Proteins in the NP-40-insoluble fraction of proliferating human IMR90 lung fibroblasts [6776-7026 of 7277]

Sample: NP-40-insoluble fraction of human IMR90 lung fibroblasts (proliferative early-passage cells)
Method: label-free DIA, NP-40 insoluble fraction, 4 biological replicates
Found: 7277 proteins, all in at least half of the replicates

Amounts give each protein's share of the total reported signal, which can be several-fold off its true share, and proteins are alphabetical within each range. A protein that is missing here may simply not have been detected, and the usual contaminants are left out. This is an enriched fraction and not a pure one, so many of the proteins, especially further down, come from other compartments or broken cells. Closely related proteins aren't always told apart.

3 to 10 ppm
ABRAXAS1; ANGEL2; ANKRD26; ANKS3; ATG14; BLTP2; BTBD8; CCDC14; CDCA5; CENPU; CEP120; CEP89; CIBAR1; COBLL1.
COQ5; CREB3L1; CRY1; CWC25; DENND11; DHRS11; DNAH14; DOK1; ECHDC3; FBXO6; FILIP1L; FKTN; FRS2; GK5.
GOLPH3L; GPNMB; GRAMD4; GRIPAP1; GTF2IRD1; GTSE1; IL1RAP; INO80C; IRAK2; IRS2; ITSN1; KIF3A; LAMA5; LDB1.
LPXN; LRP4; LRRC32; LYST; MAP3K1; MIIP; MRPL35; N4BP1; NPAT; PACS2; PHLPP2; PLXNA2; PLXNB1; POC5.
PPP2R3C; PRUNE1; PTBP2; QSER1; RAD9A; RBPJ; RFWD3; RRAGA; RTKN; SAPCD2; SDR9C7; SECTM1; SELENOI; SLC12A6.
SMCR8; SOWAHC; SSBP3; STK16; STRADA; SUPT7L; SZT2; TPGS1; TRANK1; TSPAN9; UBAP1; UBE2L3; UNC5B; UVSSA.
VPS13B; VPS9D1; VRK3; VWA5A; WDCP; WWC2; ZBED6; ZBTB41; ZFP90; ZFYVE19; ZNF121; ZNF189; ZNF205; ZSCAN18.

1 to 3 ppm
Major facilitator superfamily domain containing 14A (A0A1W2PQ13); ABCC10; ADAMTSL1; AEBP1; AKAP1; ALG12; AMPH; ARHGAP11A; ARMCX4; ARNT; ATF7IP.
BBS1; BCL10; BCL3; C2CD3; CACTIN; CCNDBP1; CCNQ; CDKL5; CDR2; CEP85; CHD6.
CHRM2; CLGN; CLOCK; CLTCL1; CNOT4; COX11; DISC1; DTD1; E2F4; ELFN2; EPPK1.
ESCO2; ESPL1; FAM171A2; FAM193B; FANCB; FLI1; FLRT2; FOXJ2; FRY; GABBR2; GALC.
HERC3; HIVEP2; HPS1; ISYNA1; JADE2; JMJD1C; KCNE4; KCNJ2; KDM6A; KIF18B; KIF3B.
KLF16; LCOR; LMBR1; LMTK2; LPIN3; LRIG2; LRP6; LRRC45; LYSMD3; MAMDC2; MED13.
MEGF8; MFSD8; MIF4GD; MIGA2; MORC4; MRFAP1; MRNIP; MSL2; MTNAP1; MYRF; NAB1.
NAT9; NCKAP5L; NCOA3; NEO1; NIN; NKAPD1; NR3C2; NTAN1; NUDT2; NYNRIN; OFD1.
OSBPL6; P2RX4; PANK2; PASK; PBX3; PCDHGA6; PCNP; PIMREG; PIP5K1C; PLEKHO1; PLPP6.
POLE2; PPM1B; PPM1D; PSMB9; RAB4B; RASSF7; REST; RGPD5; ROBO1; S100A14; SENP5.
SFXN2; SHC3; SKI; SLC35D1; SLC39A6; SLC41A3; SLC4A8; SMAD1; SMIM26; SNAPC3; SNAPC4.
SOCS5; SPRED1; SPRY4; SSBP4; ST6GALNAC4; TAB3; TAMALIN; TBC1D14; TEAD3; TMEM222; TOPBP1.
TTC31; TTC5; TTC8; TUBE1; TXNDC11; TXNL4B; UBXN8; WASF3; WHR1; YJU2B; ZC3H3.
ZDHHC18; ZDHHC5; ZFHX3; ZNF143; ZNF275; ZNF362; ZNF511; ZNF561; ZNF608; ZNF768.